Neurospora crassa NCU08363 – Mannose-P-dolichol utilization defect 1 protein homolog

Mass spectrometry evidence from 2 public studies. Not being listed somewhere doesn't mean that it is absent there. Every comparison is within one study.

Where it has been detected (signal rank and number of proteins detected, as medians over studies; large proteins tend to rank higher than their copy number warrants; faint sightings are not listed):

- cultured cells  no. 1300 of 2800 (1 study)
- conidia  no. 2200 of 3600 (1 study)
- mycelium  no. 2300 of 3600 (1 study)